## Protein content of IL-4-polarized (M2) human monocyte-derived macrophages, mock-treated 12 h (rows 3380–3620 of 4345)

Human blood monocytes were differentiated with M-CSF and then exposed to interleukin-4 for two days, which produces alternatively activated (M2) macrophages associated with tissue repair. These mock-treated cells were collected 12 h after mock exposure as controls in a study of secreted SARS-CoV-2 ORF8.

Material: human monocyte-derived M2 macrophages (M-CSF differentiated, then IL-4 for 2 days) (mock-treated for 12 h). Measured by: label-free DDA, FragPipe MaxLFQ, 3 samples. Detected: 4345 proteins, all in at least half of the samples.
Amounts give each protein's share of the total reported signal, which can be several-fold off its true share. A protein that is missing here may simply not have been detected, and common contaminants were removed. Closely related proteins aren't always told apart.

AP-5 complex subunit beta-1 (AP5B1) [Q2VPB7]: 16 ppm; Large ribosomal subunit protein mL40 (MRPL40) [Q9NQ50]: 16 ppm; Protein 4.1 (EPB41) [P11171]: 16 ppm; Stearoyl-CoA desaturase (SCD) [O00767]: 16 ppm, seen in 2 of 3; Armadillo-like helical domain-containing protein 3 (ARMH3) [Q5T2E6]: 16 ppm; NAD(P)H dehydrogenase [quinone] 1 (NQO1) [P15559]: 16 ppm; Phosphoribosylformylglycinamidine synthase (PFAS) [O15067]: 16 ppm; CDKN2A-interacting protein (CDKN2AIP) [Q9NXV6]: 16 ppm; Serine/threonine-protein kinase Nek7 (NEK7) [Q8TDX7]: 16 ppm; ATP-binding cassette sub-family F member 2 (ABCF2) [Q9UG63]: 16 ppm; Palmitoyltransferase ZDHHC5 (ZDHHC5) [Q9C0B5]: 16 ppm; SLAM family member 8 (SLAMF8) [Q9P0V8]: 16 ppm; Set1/Ash2 histone methyltransferase complex subunit ASH2 (ASH2L) [Q9UBL3]: 16 ppm; Citramalyl-CoA lyase, mitochondrial (CLYBL) [Q8N0X4]: 16 ppm; 5-formyltetrahydrofolate cyclo-ligase (MTHFS) [P49914]: 16 ppm, seen in 2 of 3; Iron-sulfur cluster assembly enzyme ISCU (ISCU) [Q9H1K1]: 16 ppm; Triple functional domain protein (TRIO) [O75962]: 16 ppm; Small ribosomal subunit protein uS5m (MRPS5) [P82675]: 16 ppm; Excitatory amino acid transporter 1 (SLC1A3) [P43003]: 16 ppm; Recombining binding protein suppressor of hairless (RBPJ) [Q06330]: 16 ppm; Receptor-interacting serine/threonine-protein kinase 2 (RIPK2) [O43353]: 16 ppm; Derlin-2 (DERL2) [Q9GZP9]: 16 ppm; YTH domain-containing family protein 2 (YTHDF2) [Q9Y5A9]: 16 ppm; Bifunctional polynucleotide phosphatase/kinase (PNKP) [Q96T60]: 16 ppm; GRIP1-associated protein 1 (GRIPAP1) [Q4V328]: 16 ppm; C-type lectin domain family 4 member A (CLEC4A) [Q9UMR7]: 16 ppm; tRNA (adenine(58)-N(1))-methyltransferase non-catalytic subunit TRM6 (TRMT6) [Q9UJA5]: 15 ppm.
Anaphase-promoting complex subunit 7 (ANAPC7) [Q9UJX3]: 15 ppm; U4/U6 small nuclear ribonucleoprotein Prp3 (PRPF3) [O43395]: 15 ppm; Tubulin-specific chaperone E (TBCE) [Q15813]: 15 ppm; RNA-binding protein 4 (RBM4) [Q9BWF3]: 15 ppm; Phosphoinositide 3-kinase regulatory subunit 4 (PIK3R4) [Q99570]: 15 ppm; Conserved oligomeric Golgi complex subunit 5 (COG5) [Q9UP83]: 15 ppm; Polyprenal reductase (SRD5A3) [Q9H8P0]: 15 ppm; WD repeat-containing protein 44 (WDR44) [Q5JSH3]: 15 ppm; Disintegrin and metalloproteinase domain-containing protein 8 (ADAM8) [P78325]: 15 ppm; A-kinase anchor protein 13 (AKAP13) [Q12802]: 15 ppm; Cohesin subunit SA-2 (STAG2) [Q8N3U4]: 15 ppm; Ubiquitin-conjugating enzyme E2 R2 (UBE2R2) [Q712K3]: 15 ppm; Isopentenyl-diphosphate Delta-isomerase 1 (IDI1) [Q13907]: 15 ppm; Protein RRP5 homolog (PDCD11) [Q14690]: 15 ppm; Rab GTPase-activating protein 1 (RABGAP1) [Q9Y3P9]: 15 ppm; Aldehyde dehydrogenase X, mitochondrial (ALDH1B1) [P30837]: 15 ppm, seen in 2 of 3; Cytochrome c oxidase assembly factor 7 (COA7) [Q96BR5]: 15 ppm; 6-phosphofructo-2-kinase/fructose-2,6-bisphosphatase 3 (PFKFB3) [Q16875]: 15 ppm; Protein phosphatase 1 regulatory subunit 14B (PPP1R14B) [Q96C90]: 15 ppm, seen in 2 of 3; 3-mercaptopyruvate sulfurtransferase (MPST) [P25325]: 15 ppm; Caspase-4 (CASP4) [P49662]: 15 ppm; Dehydrogenase/reductase SDR family member 6 (BDH2) [Q9BUT1]: 15 ppm; Transcriptional repressor p66-alpha (GATAD2A) [Q86YP4]: 15 ppm; Tumor protein p63-regulated gene 1-like protein (TPRG1L) [Q5T0D9]: 15 ppm; Signal recognition particle 19 kDa protein (SRP19) [P09132]: 15 ppm; DENN domain-containing protein 10 (DENND10) [Q8TCE6]: 15 ppm; RNA-binding protein 15 (RBM15) [Q96T37]: 15 ppm.
Nucleoporin p58/p45 (NUP58) [Q9BVL2]: 15 ppm, seen in 2 of 3; Transcriptional repressor CTCF (CTCF) [P49711]: 15 ppm; Zinc phosphodiesterase ELAC protein 2 (ELAC2) [Q9BQ52]: 15 ppm; FYVE and coiled-coil domain-containing protein 1 (FYCO1) [Q9BQS8]: 15 ppm; Pleckstrin homology domain-containing family M member 2 (PLEKHM2) [Q8IWE5]: 15 ppm; Acyl-coenzyme A thioesterase 8 (ACOT8) [O14734]: 15 ppm; Poly(A)-specific ribonuclease PARN (PARN) [O95453]: 15 ppm; Symplekin (SYMPK) [Q92797]: 15 ppm; Ankyrin repeat and LEM domain-containing protein 2 (ANKLE2) [Q86XL3]: 15 ppm; Ubiquinone biosynthesis monooxygenase COQ6, mitochondrial (COQ6) [Q9Y2Z9]: 15 ppm; Phosphatidylinositol 4-phosphate 5-kinase type-1 alpha (PIP5K1A) [Q99755]: 15 ppm; N-alpha-acetyltransferase 50 (NAA50) [Q9GZZ1]: 15 ppm; Glycogen debranching enzyme (AGL) [P35573]: 15 ppm; Small ribosomal subunit protein uS9m (MRPS9) [P82933]: 15 ppm; Protein SCAF11 (SCAF11) [Q99590]: 15 ppm; Telomeric repeat-binding factor 2-interacting protein 1 (TERF2IP) [Q9NYB0]: 15 ppm; BRISC complex subunit Abraxas 2 (ABRAXAS2) [Q15018]: 15 ppm; Zinc finger CCCH domain-containing protein 4 (ZC3H4) [Q9UPT8]: 15 ppm; WD repeat-containing protein 18 (WDR18) [Q9BV38]: 15 ppm; BRISC and BRCA1-A complex member 2 (BABAM2) [Q9NXR7]: 15 ppm; Signal transducer and activator of transcription 6 (STAT6) [P42226]: 15 ppm; 40-kDa huntingtin-associated protein (F8A1) [P23610]: 15 ppm; Mitochondrial import inner membrane translocase subunit Tim29 (TIMM29) [Q9BSF4]: 15 ppm; Choline transporter-like protein 1 (SLC44A1) [Q8WWI5]: 15 ppm; Cyclin-K (CCNK) [O75909]: 15 ppm; Mitofusin-1 (MFN1) [Q8IWA4]: 15 ppm; Sorcin (SRI) [P30626]: 15 ppm.
UDP-glucuronic acid decarboxylase 1 (UXS1) [Q8NBZ7]: 15 ppm; Transmembrane protein 223 (TMEM223) [A0PJW6]: 15 ppm, seen in 2 of 3; BSD domain-containing protein 1 (BSDC1) [Q9NW68]: 15 ppm; Ubiquitin-protein ligase E3A (UBE3A) [Q05086]: 15 ppm; Striatin-3 (STRN3) [Q13033]: 15 ppm; HBS1-like protein (HBS1L) [Q9Y450]: 15 ppm; E3 ubiquitin-protein ligase AMFR (AMFR) [Q9UKV5]: 15 ppm; Transmembrane protein 164 (TMEM164) [Q5U3C3]: 15 ppm; CDC42 small effector protein 2 (CDC42SE2) [Q9NRR3]: 15 ppm; Craniofacial development protein 1 (CFDP1) [Q9UEE9]: 15 ppm; Electrogenic aspartate/glutamate antiporter SLC25A12, mitochondrial (SLC25A12) [O75746]: 15 ppm; Rab GTPase-binding effector protein 2 (RABEP2) [Q9H5N1]: 15 ppm; Phosphatidylinositol-3,5-bisphosphate 3-phosphatase MTMR14 (MTMR14) [Q8NCE2]: 15 ppm; ATP-dependent RNA helicase DHX30 (DHX30) [Q7L2E3]: 15 ppm; Geranylgeranyl transferase type-1 subunit beta (PGGT1B) [P53609]: 15 ppm; BAG family molecular chaperone regulator 1 (BAG1) [Q99933]: 15 ppm; Adenylate kinase 4, mitochondrial (AK4) [P27144]: 15 ppm; Zinc finger CCHC domain-containing protein 8 (ZCCHC8) [Q6NZY4]: 15 ppm; Nondiscriminating glutamyl-tRNA synthetase EARS2, mitochondrial (EARS2) [Q5JPH6]: 15 ppm; U3 small nucleolar RNA-associated protein 18 homolog (UTP18) [Q9Y5J1]: 15 ppm; Serine/threonine-protein phosphatase 6 regulatory subunit 3 (PPP6R3) [Q5H9R7]: 15 ppm; Nucleolar protein 10 (NOL10) [Q9BSC4]: 15 ppm; Armadillo repeat-containing X-linked protein 3 (ARMCX3) [Q9UH62]: 15 ppm; Syntaxin-16 (STX16) [O14662]: 15 ppm; Pre-mRNA-splicing factor 38A (PRPF38A) [Q8NAV1]: 15 ppm; D-3-phosphoglycerate dehydrogenase (PHGDH) [O43175]: 15 ppm; Sarcosine dehydrogenase, mitochondrial (SARDH) [Q9UL12]: 15 ppm.
Chromatin target of PRMT1 protein (CHTOP) [Q9Y3Y2]: 15 ppm; Serine/threonine-protein kinase Nek6 (NEK6) [Q9HC98]: 15 ppm; Nuclear pore complex protein Nup160 (NUP160) [Q12769]: 15 ppm; Pseudouridylate synthase 1 homolog (PUS1) [Q9Y606]: 15 ppm; FAST kinase domain-containing protein 5, mitochondrial (FASTKD5) [Q7L8L6]: 15 ppm; Ras-related protein Rab-34 (RAB34) [Q9BZG1]: 14 ppm; Solute carrier family 26 member 6 (SLC26A6) [Q9BXS9]: 14 ppm; Calcium release-activated calcium channel protein 1 (ORAI1) [Q96D31]: 14 ppm; Prostaglandin reductase 3 (PTGR3) [Q8N4Q0]: 14 ppm; BLOC-1-related complex subunit 7 (BORCS7) [Q96B45]: 14 ppm, seen in 2 of 3; Nucleoporin Nup43 (NUP43) [Q8NFH3]: 14 ppm; Cyclin-dependent kinase 5 (CDK5) [Q00535]: 14 ppm; Phosphoglycerate kinase 2 (PGK2) [P07205]: 14 ppm, seen in 2 of 3; Arf-GAP with dual PH domain-containing protein 1 (ADAP1) [O75689]: 14 ppm; Ubiquitin conjugation factor E4 A (UBE4A) [Q14139]: 14 ppm; Integrin alpha-4 (ITGA4) [P13612]: 14 ppm; Transcription elongation factor A protein 1 (TCEA1) [P23193]: 14 ppm; Multifunctional methyltransferase subunit TRM112-like protein (TRMT112) [Q9UI30]: 14 ppm; ARF GTPase-activating protein GIT1 (GIT1) [Q9Y2X7]: 14 ppm; Mitochondrial dynamics protein MIEF1 (MIEF1) [Q9NQG6]: 14 ppm; Protein MIX23 (MIX23) [Q4VC31]: 14 ppm, seen in 2 of 3; Shiftless antiviral inhibitor of ribosomal frameshifting protein (SHFL) [Q9NUL5]: 14 ppm; Proline-serine-threonine phosphatase-interacting protein 2 (PSTPIP2) [Q9H939]: 14 ppm; Nuclear inhibitor of protein phosphatase 1 (PPP1R8) [Q12972]: 14 ppm; Glutaredoxin-1 (GLRX) [P35754]: 14 ppm; CYFIP-related Rac1 interactor A (CYRIA) [Q9H0Q0]: 14 ppm; UPF0729 protein C18orf32 (C18orf32) [Q8TCD1]: 14 ppm.
Zinc finger protein 316 (ZNF316) [A6NFI3]: 14 ppm; Cytospin-B (SPECC1) [Q5M775]: 14 ppm; Dystroglycan 1 (DAG1) [Q14118]: 14 ppm; Dol-P-Man:Man(5)GlcNAc(2)-PP-Dol alpha-1,3-mannosyltransferase (ALG3) [Q92685]: 14 ppm; Nectin-2 (NECTIN2) [Q92692]: 14 ppm; Ribonuclease H2 subunit C (RNASEH2C) [Q8TDP1]: 14 ppm; Sialidase-1 (NEU1) [Q99519]: 14 ppm; Large ribosomal subunit protein uL18m (MRPL18) [Q9H0U6]: 14 ppm; E3 ubiquitin-protein ligase MARCHF5 (MARCHF5) [Q9NX47]: 14 ppm; Exosome complex component RRP41 (EXOSC4) [Q9NPD3]: 14 ppm; Phosphatidylserine decarboxylase proenzyme, mitochondrial (PISD) [Q9UG56]: 14 ppm; Diphosphoinositol polyphosphate phosphohydrolase 1 (NUDT3) [O95989]: 14 ppm, seen in 2 of 3; NIF3-like protein 1 (NIF3L1) [Q9GZT8]: 14 ppm; Acyl-coenzyme A diphosphatase NUDT19 (NUDT19) [A8MXV4]: 14 ppm; Piezo-type mechanosensitive ion channel component 1 (PIEZO1) [Q92508]: 14 ppm; Dedicator of cytokinesis protein 4 (DOCK4) [Q8N1I0]: 14 ppm; ATP-dependent RNA helicase DDX24 (DDX24) [Q9GZR7]: 14 ppm; Golgin subfamily A member 7 (GOLGA7) [Q7Z5G4]: 14 ppm; Inner nuclear membrane protein Man1 (LEMD3) [Q9Y2U8]: 14 ppm; Acyl-coenzyme A thioesterase 11 (ACOT11) [Q8WXI4]: 14 ppm; Protein BUD31 homolog (BUD31) [P41223]: 14 ppm; Ribonucleases P/MRP protein subunit POP1 (POP1) [Q99575]: 14 ppm; GDP-mannose 4,6 dehydratase (GMDS) [O60547]: 14 ppm; Protein transport protein Sec24B (SEC24B) [O95487]: 14 ppm; Pre-mRNA-processing factor 17 (CDC40) [O60508]: 14 ppm; Myosin-6 (MYH6) [P13533]: 14 ppm, seen in 2 of 3; Actin-related protein 2/3 complex subunit 1A (ARPC1A) [Q92747]: 14 ppm.
2-hydroxyacyl-CoA lyase 1 (HACL1) [Q9UJ83]: 14 ppm; U8 snoRNA-decapping enzyme (NUDT16) [Q96DE0]: 14 ppm; E3 ubiquitin-protein ligase Itchy homolog (ITCH) [Q96J02]: 14 ppm; Casein kinase I isoform gamma-1 (CSNK1G1) [Q9HCP0]: 14 ppm; Four and a half LIM domains protein 3 (FHL3) [Q13643]: 14 ppm; Programmed cell death protein 4 (PDCD4) [Q53EL6]: 14 ppm; RalBP1-associated Eps domain-containing protein 1 (REPS1) [Q96D71]: 14 ppm; Cleavage and polyadenylation specificity factor subunit 3 (CPSF3) [Q9UKF6]: 14 ppm; Thymidylate kinase (DTYMK) [P23919]: 14 ppm; NLR family CARD domain-containing protein 4 (NLRC4) [Q9NPP4]: 14 ppm; RNA-binding protein FXR2 (FXR2) [P51116]: 14 ppm; Casein kinase I isoform delta (CSNK1D) [P48730]: 14 ppm; Dual specificity mitogen-activated protein kinase kinase 4 (MAP2K4) [P45985]: 14 ppm; Cytosolic iron-sulfur assembly component 2B (CIAO2B) [Q9Y3D0]: 14 ppm; DNA repair protein XRCC1 (XRCC1) [P18887]: 14 ppm; RWD domain-containing protein 1 (RWDD1) [Q9H446]: 14 ppm; Threonine--tRNA ligase, mitochondrial (TARS2) [Q9BW92]: 14 ppm; WD repeat-containing protein 3 (WDR3) [Q9UNX4]: 14 ppm; Atypical kinase COQ8A, mitochondrial (COQ8A) [Q8NI60]: 14 ppm; Nuclear pore complex protein Nup85 (NUP85) [Q9BW27]: 14 ppm; Nucleolar GTP-binding protein 2 (GNL2) [Q13823]: 14 ppm; ATP-binding cassette sub-family F member 3 (ABCF3) [Q9NUQ8]: 14 ppm; Ubiquitin carboxyl-terminal hydrolase 47 (USP47) [Q96K76]: 14 ppm; Pyridoxine-5'-phosphate oxidase (PNPO) [Q9NVS9]: 14 ppm; 5'-AMP-activated protein kinase subunit beta-1 (PRKAB1) [Q9Y478]: 14 ppm; Carabin (TBC1D10C) [Q8IV04]: 14 ppm; Transforming growth factor beta-1 proprotein (TGFB1) [P01137]: 14 ppm.
HLA class I histocompatibility antigen, alpha chain F (HLA-F) [P30511]: 14 ppm; DCC-interacting protein 13-beta (APPL2) [Q8NEU8]: 14 ppm; Protein phosphatase methylesterase 1 (PPME1) [Q9Y570]: 14 ppm; Methyl-CpG-binding domain protein 2 (MBD2) [Q9UBB5]: 13 ppm; TRAF-type zinc finger domain-containing protein 1 (TRAFD1) [O14545]: 13 ppm; Large ribosomal subunit protein bL28m (MRPL28) [Q13084]: 13 ppm; Protein LSM14 homolog A (LSM14A) [Q8ND56]: 13 ppm; Small ribosomal subunit protein bS16m (MRPS16) [Q9Y3D3]: 13 ppm; Large ribosomal subunit protein bL27m (MRPL27) [Q9P0M9]: 13 ppm; Rho GTPase-activating protein 10 (ARHGAP10) [A1A4S6]: 13 ppm; Baculoviral IAP repeat-containing protein 1 (NAIP) [Q13075]: 13 ppm; THO complex subunit 5 (THOC5) [Q13769]: 13 ppm; Cystatin-F (CST7) [O76096]: 13 ppm, seen in 2 of 3; WD repeat domain phosphoinositide-interacting protein 1 (WIPI1) [Q5MNZ9]: 13 ppm; Three-prime repair exonuclease 1 (TREX1) [Q9NSU2]: 13 ppm; Immunoglobulin-binding protein 1 (IGBP1) [P78318]: 13 ppm; Ribosome biogenesis protein NSA2 homolog (NSA2) [O95478]: 13 ppm; Pleckstrin homology domain-containing family A member 2 (PLEKHA2) [Q9HB19]: 13 ppm; Protein EFR3 homolog A (EFR3A) [Q14156]: 13 ppm; Exosome complex exonuclease RRP44 (DIS3) [Q9Y2L1]: 13 ppm; Caspase-6 (CASP6) [P55212]: 13 ppm; U3 small nucleolar RNA-associated protein 15 homolog (UTP15) [Q8TED0]: 13 ppm; Mannosyl-oligosaccharide 1,2-alpha-mannosidase IB (MAN1A2) [O60476]: 13 ppm; Cytohesin-4 (CYTH4) [Q9UIA0]: 13 ppm; EARP and GARP complex-interacting protein 1 (EIPR1) [Q53HC9]: 13 ppm; mRNA export factor RAE1 (RAE1) [P78406]: 13 ppm; Inositol 1,4,5-trisphosphate receptor-interacting protein (ITPRIP) [Q8IWB1]: 13 ppm.
BRISC and BRCA1-A complex member 1 (BABAM1) [Q9NWV8]: 13 ppm; Protein O-glucosyltransferase 3 (POGLUT3) [Q7Z4H8]: 13 ppm; Uncharacterized protein C11orf98 (C11orf98) [E9PRG8]: 13 ppm; Uncharacterized protein KIAA0513 (KIAA0513) [O60268]: 13 ppm; GTP-binding protein Rit1 (RIT1) [Q92963]: 13 ppm; Rho guanine nucleotide exchange factor 40 (ARHGEF40) [Q8TER5]: 13 ppm; 3-keto-steroid reductase/17-beta-hydroxysteroid dehydrogenase 7 (HSD17B7) [P56937]: 13 ppm; Tumor necrosis factor receptor superfamily member 10A (TNFRSF10A) [O00220]: 13 ppm; NEDD8-activating enzyme E1 regulatory subunit (NAE1) [Q13564]: 13 ppm; Protoporphyrinogen oxidase (PPOX) [P50336]: 13 ppm; WD repeat-containing protein 36 (WDR36) [Q8NI36]: 13 ppm; Protein phosphatase 1 regulatory subunit 12C (PPP1R12C) [Q9BZL4]: 13 ppm; Probable arginine--tRNA ligase, mitochondrial (RARS2) [Q5T160]: 13 ppm; Mitochondrial potassium channel (CCDC51) [Q96ER9]: 13 ppm; TBC1 domain family member 13 (TBC1D13) [Q9NVG8]: 13 ppm; Synaptogyrin-1 (SYNGR1) [O43759]: 13 ppm, seen in 2 of 3; Rab5 GDP/GTP exchange factor (RABGEF1) [Q9UJ41]: 13 ppm; DENN domain-containing protein 1C (DENND1C) [Q8IV53]: 13 ppm; Complement C2 (C2) [P06681]: 13 ppm; Zinc finger protein 330 (ZNF330) [Q9Y3S2]: 13 ppm; Amyloid-beta precursor protein (APP) [P05067]: 13 ppm; Alpha-aminoadipic semialdehyde dehydrogenase (ALDH7A1) [P49419]: 13 ppm; DDB1- and CUL4-associated factor 7 (DCAF7) [P61962]: 13 ppm; Metal transporter CNNM4 (CNNM4) [Q6P4Q7]: 13 ppm; RNA-binding protein 6 (RBM6) [P78332]: 13 ppm.